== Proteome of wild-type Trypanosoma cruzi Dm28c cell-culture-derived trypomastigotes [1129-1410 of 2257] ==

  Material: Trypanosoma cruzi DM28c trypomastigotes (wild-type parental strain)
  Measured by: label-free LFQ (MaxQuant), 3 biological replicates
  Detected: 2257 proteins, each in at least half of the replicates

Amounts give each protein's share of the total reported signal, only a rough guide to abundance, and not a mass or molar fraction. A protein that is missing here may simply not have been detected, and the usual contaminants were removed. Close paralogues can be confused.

  cytochrome b5-like protein (C4B63_1g121c): 0.012%
  conserved hypothetical protein (C4B63_47g50): 0.012%
  g4345.t1Putative trans-sialidase, Group II (g4345.t1Putativetrans-sialidase): 0.012%
  g5041.t1Putative retrotransposon hot spot (RHS) protein_ToEvaluate (g5041.t1Putativeretrotransposonhotspot(R): 0.012%
  eukaryotic translation initiation factor 3 subunit d (C4B63_18g223): 0.012%
  exportin 1 (C4B63_17g99): 0.012%
  ER membrane protein complex subunit 2 (C4B63_61g136): 0.012%
  unspecified product (BCY84_11294): 0.012%
  dolichyl-P-Man:GDP-Man5GlcNAc2-PP-d (BCY84_22900): 0.012%
  retrotransposon hot spot protein (RHS) (C4B63_68g109): 0.012%
  unspecified product (BCY84_02015): 0.012%, seen in 2 of 3
  GPI transamidase (BCY84_20669): 0.012%
  conserved hypothetical protein (C4B63_97g25): 0.012%
  coatomer subunit zeta (C4B63_54g172): 0.012%
  eukaryotic translation initiation factor 3 subunit h (C4B63_45g97): 0.012%
  ATP synthase OSCP delta subunit-like protein (C4B63_63g33): 0.012%
  RNA recognition motif (a.k.a. RRM, RBD, or RNP domain) (C4B63_45g126): 0.012%
  conserved hypothetical protein (C4B63_48g139): 0.012%
  nucleolar RNA-binding protein (C4B63_78g25): 0.012%
  serine/threonine protein kinase (C4B63_48g144): 0.012%
  GDP-mannose pyrophosphorylase (C4B63_149g26): 0.012%
  retrotransposon hot spot (RHS) protein (C4B63_87g143): 0.012%
  UDP-Gal or UDP-GlcNAc-dependent glycosyltransferase (BCY84_12650): 0.012%
  NAD(P)-dependent oxidoreductase (C4B63_13g310): 0.012%
  unspecified product (BCY84_20541): 0.012%
  mitochondrial DNA topoisomerase II (C4B63_26g233): 0.012%
  tyrosine aminotransferase (BCY84_22837): 0.012%
  conserved hypothetical protein (C4B63_14g39): 0.012%
  unspecified product (BCY84_14485): 0.012%
  EF-hand domain-containing protein 1 (C4B63_63g88): 0.012%
  g17708.t1Retrotransposon hot spot (RHS) protein_posiblePseudogene (g17708.t1Retrotransposonhotspot(RHS)prot): 0.012%
  conserved hypothetical protein (C4B63_314g12): 0.012%
  Eukaryotic translation initiation factor 4E type 5 (C4B63_13g194): 0.012%
  lipoic acid containing carrier protein (C4B63_86g237c): 0.012%
  cytochrome p450-like protein (C4B63_18g167): 0.012%
  trans-sialidase, Group V (C4B63_64g80): 0.012%
  conserved hypothetical protein (C4B63_19g1441c): 0.012%
  conserved hypothetical protein (C4B63_40g130): 0.011%
  g2415.t1APH(3)-II family aminoglycoside O-phosphotransferase (g2415.t1APH(3')-IIfamilyaminoglycosideO-): 0.011%
  NADH-cytochrome b5 reductase (C4B63_76g16): 0.011%
  unspecified product (BCY84_11673): 0.011%
  retrotransposon hot spot protein (RHS) (C4B63_85g91): 0.011%
  electron transfer flavoprotein-ubiquinone (BCY84_12632): 0.011%
  Endoplasmic reticulum-Golgi intermediate compartment protein 3 (C4B63_308g5): 0.011%
  conserved hypothetical protein (C4B63_2g503): 0.011%, seen in 2 of 3
  soluble N-ethylmaleimide sensitive factor (NSF) attachment protein (C4B63_93g71): 0.011%
  vesicular-fusion protein nsf (C4B63_22g81): 0.011%
  trans-sialidase (BCY84_07202): 0.011%
  surface protease GP63 (BCY84_15703): 0.011%
  conserved hypothetical protein (C4B63_207g3): 0.011%
  cation-transporting ATPase (C4B63_78g37): 0.011%
  ccr4-not transcription complex subunit (C4B63_49g186): 0.011%
  Flagellum attachment zone protein 4 (C4B63_2g211): 0.011%
  G5-interacting protein (C4B63_17g131): 0.011%
  Protein XRP2 (C4B63_4g322): 0.011%
  adenylate kinase (C4B63_38g67): 0.011%
  imidazolonepropionase (C4B63_34g285): 0.011%
  fibrillarin (BCY84_06155): 0.011%
  prefoldin (C4B63_8g203): 0.011%
  Present in the outer mitochondrial membrane proteome 23 (C4B63_12g291): 0.011%
  Vacuole membrane protein 1 (C4B63_6g490): 0.011%
  g1239.t1Kinesin: 0.011%
  unspecified product (BCY84_16463): 0.011%
  5-3 exonuclease XNRA,exoribonuclease 1 (XNRA) (BCY84_17883): 0.011%
  signal recognition particle (C4B63_28g101): 0.011%
  conserved hypothetical protein (C4B63_79g49): 0.011%
  mitochondrial RNA binding protein (C4B63_6g104): 0.011%
  Present in the outer mitochondrial membrane proteome 10 (C4B63_5g352): 0.011%
  conserved hypothetical protein (C4B63_6g534): 0.011%
  paraflagellar rod protein (C4B63_56g95): 0.011%
  conserved hypothetical protein (C4B63_81g57): 0.011%
  conserved hypothetical protein (C4B63_46g87): 0.011%
  unspecified product (BCY84_20685): 0.011%
  protein transport protein Sec24C (C4B63_10g497): 0.011%
  unspecified product (BCY84_14765): 0.011%
  Tetratricopeptide repeat protein 39B (C4B63_18g180): 0.011%
  conserved hypothetical protein (C4B63_4g515): 0.011%
  Mitochondrial import receptor subunit ATOM40 (C4B63_2g303): 0.011%
  MYH7B protein (BCY84_12931): 0.011%
  Eukaryotic translation initiation factor 4 gamma 5 (C4B63_21g47): 0.011%
  trans-sialidase, Group II (C4B63_40g138): 0.011%
  Hypersensitive-induced response protein-like protein 1 (C4B63_350g15): 0.011%
  mitochondrial carrier protein (C4B63_4g267): 0.011%
  glucosamine-fructose-6-phosphate aminotransferase (C4B63_30g247): 0.011%
  N-myristoyl transferase (BCY84_18665): 0.011%
  conserved hypothetical protein (C4B63_32g243): 0.011%
  plasma membrane Ca2+ ATPase (C4B63_45g98): 0.011%
  GMP synthase,glutamine amidotransferase (BCY84_17499): 0.011%
  RNA-binding protein (C4B63_4g427): 0.011%
  cysteine proteinase (C4B63_30g282): 0.011%
  conserved hypothetical protein (C4B63_81g55): 0.011%
  mago nashi-like protein (C4B63_18g168): 0.011%
  RNA-binding protein (C4B63_8g41): 0.011%
  trans-sialidase (BCY84_07168): 0.011%
  FACT complex subunit ssrp1-B (C4B63_4g116): 0.011%
  unspecified product (BCY84_14593): 0.011%
  unspecified product (BCY84_03121): 0.011%
  ADP/ATP mitochondrial carrier protein (C4B63_52g33): 0.011%
  calpain-like cysteine peptidase (C4B63_17g196): 0.011%
  Leucine-rich repeat, ribonuclease inhibitor subtype domain-containing protein (C4B63_42g244): 0.01%
  phosphoinositide-specific phospholipase C (C4B63_12g259): 0.01%
  Ubiquitin thioesterase OTU1 (C4B63_14g52): 0.01%
  WD domain, G-beta repeat (C4B63_21g88): 0.01%
  Flagellar Member 6 (C4B63_10g116): 0.01%
  g14662.t1Kinesin motor domain-containing protein (BCY84_04688): 0.01%
  Calcyphosin-like protein (C4B63_7g251): 0.01%
  Putative ankyrin repeat protein RF 0381 (C4B63_28g39): 0.01%
  Putative glutathione-specific gamma-glutamylcyclotransferase 2 (C4B63_49g136): 0.01%
  conserved hypothetical protein (C4B63_42g196): 0.01%
  dynein intermediate chain (C4B63_9g306): 0.01%
  Nucleoporin (C4B63_2g427): 0.01%
  trans-sialidase, Group V (C4B63_5g131): 0.01%
  conserved hypothetical protein (C4B63_101g24): 0.01%
  RNA capping enzyme, cytoplasmic (C4B63_186g9): 0.01%
  nucleosome assembly protein (C4B63_4g454): 0.01%
  c-Myc-binding protein homolog (C4B63_2g1532c): 0.01%
  conserved hypothetical protein (C4B63_6g322): 0.01%
  phosphoenolpyruvate mutase (C4B63_39g342): 0.01%
  WD40 repeat-containing protein (C4B63_23g104): 0.01%
  sphingosine 1-phosphate lyase (SPL) (BCY84_01051): 0.01%
  cop-coated vesicle membrane protein p24 precursor (C4B63_17g195): 0.01%
  intraflagellar transport protein 57/55 (C4B63_84g18): 0.01%
  unspecified product (BCY84_20666): 0.01%
  conserved hypothetical protein (C4B63_26g226): 0.01%
  Exportin-7 (C4B63_24g190): 0.01%
  CYTH domain containing protein (C4B63_4g473): 0.01%
  unspecified product (BCY84_20023): 0.01%
  epsilon-adaptin (C4B63_7g383): 0.01%
  conserved hypothetical protein (C4B63_11g266): 0.01%
  Present in the outer mitochondrial membrane proteome 7 (C4B63_2g779): 0.01%
  intraflagellar transport protein 172 (C4B63_102g74): 0.01%
  conserved hypothetical protein (C4B63_47g59): 0.01%
  conserved hypothetical protein (C4B63_57g122): 0.01%
  conserved hypothetical protein (C4B63_38g143): 0.01%
  trans-sialidase, Group V (C4B63_132g20): 0.01%
  mRNA export factor MEX67 (C4B63_2g564): 0.01%
  unspecified product (BCY84_13025): 0.01%
  sedoheptulose-1,7-bisphosphatase (C4B63_9g396): 0.01%
  conserved hypothetical protein (C4B63_128g45): 0.01%
  vacuolar proton translocating ATPase subunit A (BCY84_02479): 0.01%
  mitochondrial RNA binding protein (C4B63_44g192): 0.01%
  conserved hypothetical protein (C4B63_10g109): 0.01%
  Acyl-CoA dehydrogenase family member 10 (C4B63_60g149): 0.01%
  Intraflagellar transport protein 74 homolog (C4B63_49g64): 0.01%
  conserved hypothetical protein (C4B63_23g1365c): 0.01%
  ER membrane protein complex subunit 1 (C4B63_7g400): 0.0099%
  ABC transporter (C4B63_4g502): 0.0099%
  SMP-30/Gluconolaconase/LRE-like region (C4B63_60g137): 0.0099%
  UDP-Gal or UDP-GlcNAc-dependent glycosyltransferase (C4B63_161g18): 0.0099%
  kinesin (C4B63_42g43): 0.0099%
  Protein kintoun (C4B63_4g264): 0.0099%, seen in 2 of 3
  ubiquitin fold modifier protein (C4B63_35g1396c): 0.0099%
  phosphomannomutase-like protein (C4B63_7g361): 0.0099%
  Oxidoreductase HTATIP2 (C4B63_78g33): 0.0099%
  heat shock protein DNAJ (C4B63_58g135): 0.0099%
  Dynein 18 kDa light chain, flagellar outer arm (C4B63_85g66): 0.0099%
  conserved hypothetical protein (C4B63_26g288): 0.0098%
  isovaleryl-coA dehydrogenase (C4B63_19g45): 0.0098%
  dihydrolipoamide branched chain transacylase (C4B63_128g59): 0.0098%
  LETM1 and EF-hand domain-containing protein 1 (C4B63_10g100): 0.0098%
  GPI transamidase component Tta2 (C4B63_13g199): 0.0098%
  intraflagellar transport protein 122B (C4B63_59g127): 0.0098%, seen in 2 of 3
  transmembrane protein (C4B63_17g1078c): 0.0098%, seen in 2 of 3
  ARF-like 2 binding protein BART (C4B63_48g163): 0.0097%
  ATP synthase (C4B63_43g186): 0.0097%
  short chain dehydrogenase (C4B63_3g1125): 0.0097%
  Nucleoside diphosphate kinase 3 (C4B63_2g689): 0.0097%
  unspecified product (BCY84_19636): 0.0097%
  unspecified product (BCY84_05350): 0.0097%
  C4B63_40g19: 0.0097%
  V-type proton ATPase subunit D (C4B63_33g141): 0.0097%
  conserved hypothetical protein (C4B63_4g95): 0.0097%
  sterol C-24 reductase (C4B63_84g25): 0.0096%
  C4B63_6g573: 0.0096%
  ubiquitin-like protein (C4B63_95g55): 0.0096%
  protein phosphatase 1, regulatory subunit (C4B63_33g137): 0.0096%
  conserved hypothetical protein (C4B63_54g14): 0.0096%
  Uncharacterized 22 kDa protein in aldolase locus (C4B63_13g272): 0.0095%
  L-2-hydroxyglutarate dehydrogenase, mitochondrial (C4B63_310g2): 0.0095%
  centromere/microtubule binding protein cbf5 (C4B63_43g125): 0.0095%
  Enkuring domain-containig protein (C4B63_22g10): 0.0095%
  glucokinase (C4B63_81g59): 0.0095%
  Eukaryotic translation initiation factor 4 gamma 2 (C4B63_26g228): 0.0095%
  unspecified product (BCY84_16162): 0.0095%
  g8356.t1Proteasome regulatory non-ATPase subunit 3, putative (g8356.t1Proteasomeregulatorynon-ATPasesu): 0.0095%
  Protein BOLA1, chloroplastic (C4B63_43g863c): 0.0095%
  dolichyl-P-Man:GDP-Man1GlcNAc2-PP-dolichyl alpha-1,3-mannosyltransferase (C4B63_7g71): 0.0095%
  Present in the outer mitochondrial membrane proteome 24 (C4B63_23g217): 0.0095%
  50S ribosomal protein L7Ae (BCY84_20524): 0.0094%
  conserved hypothetical protein (C4B63_61g129): 0.0094%
  phosphoacetylglucosamine mutase (C4B63_45g127): 0.0094%
  retrotransposon hot spot (RHS) protein (C4B63_24g365): 0.0094%
  Tetratricopeptide repeat protein 30A (C4B63_10g506): 0.0094%
  trans-sialidase, Group II (C4B63_10g538): 0.0094%
  ATP-binding cassette protein (C4B63_57g108): 0.0094%
  NLR family CARD domain-containing protein 3 (C4B63_8g519): 0.0094%
  CHAT domain containing protein (C4B63_75g56): 0.0094%
  conserved hypothetical protein (C4B63_2g355): 0.0094%
  conserved hypothetical protein (C4B63_18g208): 0.0094%
  unspecified product (BCY84_19517): 0.0094%
  kinesin (C4B63_32g15): 0.0094%
  Protein translation factor SUI1-like protein (BCY84_02322): 0.0094%
  magnesium-dependent phosphatase-1/HAD phosphatase, family IIIC (C4B63_2g397): 0.0093%
  conserved hypothetical protein (C4B63_13g1060c): 0.0093%
  cysteine peptidase, Clan CA, family C2 (C4B63_22g162): 0.0093%
  retrotransposon hot spot (RHS) protein (C4B63_12g414): 0.0093%
  cytochrome c oxidase VIII (COX VIII) (C4B63_44g106): 0.0093%
  small G-protein (C4B63_14g25): 0.0093%
  tubulin-specific chaperone (C4B63_4g331): 0.0092%
  mucin TcMUCII (BCY84_19260): 0.0092%
  trans-sialidase, Group V (C4B63_5g356): 0.0092%
  unspecified product (BCY84_00871): 0.0092%
  conserved hypothetical protein (C4B63_95g37): 0.0092%
  Cilia- and flagella-associated protein 100 (C4B63_17g198): 0.0092%
  Leucine-rich repeat-containing protein 34 (C4B63_236g16): 0.0092%
  unspecified product (BCY84_17946): 0.0091%
  Tctex1 domain-containing protein 2 (C4B63_6g2372c): 0.0091%, seen in 2 of 3
  trans-sialidase (BCY84_18290): 0.0091%
  conserved hypothetical protein (C4B63_81g98): 0.0091%
  glycerol-3-phosphate dehydrogenase (C4B63_30g118): 0.0091%
  conserved hypothetical protein (C4B63_16g89): 0.0091%
  prefoldin subunit (C4B63_33g555c): 0.0091%
  UBX domain-containing protein 3 (C4B63_114g23): 0.0091%
  peptidyl-prolyl cis-trans isomerase (C4B63_49g325c): 0.0091%
  trans-sialidase, Group V (C4B63_13g14): 0.009%
  Nucleoporin (C4B63_44g173): 0.009%
  paralyzed flagella protein 20 (C4B63_4g330): 0.009%
  ATP-dependent RNA helicase (C4B63_2g782): 0.009%
  Mucin-associated surface protein (MASP) (C4B63_12g356): 0.009%
  unspecified product (BCY84_00859): 0.009%
  Golgi apparatus membrane protein-like protein ECHIDNA (C4B63_9g257): 0.009%
  poly-zinc-finger protein 2 (C4B63_48g133): 0.0089%
  unspecified product (BCY84_11167): 0.0089%
  conserved hypothetical protein (C4B63_5g794): 0.0089%
  cytochrome b5-dependent oleate desaturase (C4B63_34g117): 0.0089%
  calcium motive p-type ATPase (C4B63_75g68): 0.0089%
  conserved hypothetical protein (C4B63_212g16): 0.0089%
  conserved hypothetical protein (C4B63_9g441): 0.0088%
  conserved hypothetical protein (C4B63_58g136): 0.0088%, seen in 2 of 3
  g17745.t1Heat shock protein 70 (g17745.t1Heatshockprotein70): 0.0088%
  centrin (C4B63_7g74): 0.0088%
  Component of motile flagella protein 46 (C4B63_18g175): 0.0088%
  unspecified product (BCY84_18722): 0.0088%
  translation initiation factor IF-2 (C4B63_9g322): 0.0088%
  conserved hypothetical protein (C4B63_2g33): 0.0088%
  procyclic form surface phosphoprotein (BCY84_06376): 0.0087%
  trans-sialidase, Group V (C4B63_5g538): 0.0087%
  flagellar protofilament ribbon protein (C4B63_21g32): 0.0087%
  Signal recognition particle subunit SRP68 (C4B63_7g234): 0.0087%
  C4B63_83g36: 0.0087%
  unspecified product (BCY84_12636): 0.0087%, seen in 2 of 3
  unspecified product (BCY84_01693): 0.0087%
  conserved hypothetical protein (C4B63_4g349): 0.0086%
  Vacuolar protein sorting-associated protein VTA1 homolog (C4B63_56g75): 0.0086%
  TOM1-like protein 9 (C4B63_40g126): 0.0086%
  ER membrane protein complex subunit 3 (C4B63_13g130): 0.0086%
  unspecified product (BCY84_12801): 0.0086%
  trans-sialidase, Group VIII (C4B63_156g20): 0.0085%
  unspecified product (BCY84_06124): 0.0085%
  conserved hypothetical protein (C4B63_235g10): 0.0085%
  calpain cysteine peptidase (BCY84_20705): 0.0085%
  coronin (C4B63_16g105): 0.0085%
  Pyridoxal phosphate homeostasis protein (C4B63_16g163): 0.0085%
  conserved hypothetical protein (C4B63_13g191): 0.0084%
  ATP-dependent protease ATPase subunit HslU2 (C4B63_27g180): 0.0084%
  unspecified product (BCY84_16466): 0.0084%
  protein transport protein Sec23A (C4B63_63g81): 0.0084%
  PITH domain-containing protein (C4B63_89g43): 0.0084%
  small nuclear ribonucleoprotein Sm-F (C4B63_2g1123c): 0.0084%
  Kelch repeat-containing protein 2 (C4B63_14g36): 0.0083%
  nucleoporin interacting component (NUP93) (C4B63_101g32): 0.0083%
  serine peptidase, Clan SC, Family S9B (C4B63_101g15): 0.0083%
  mitogen-activated protein kinase (BCY84_21488): 0.0083%
  Flagellar Member 5 (C4B63_2g82): 0.0083%
  ADP-ribosylation factor GTPase activating protein (C4B63_75g70): 0.0083%
  Mucin-associated surface protein (MASP) (C4B63_1g691): 0.0083%
  unspecified product (BCY84_03381): 0.0083%
  nuclear transport factor 2 protein(NFT2) (BCY84_16387): 0.0083%
  tyrosyl-tRNA synthetase (C4B63_52g161): 0.0083%
  Calcyphosin (C4B63_39g354): 0.0083%
  intraflagellar transport protein 52 (C4B63_4g431): 0.0082%
  unspecified product (BCY84_21132): 0.0082%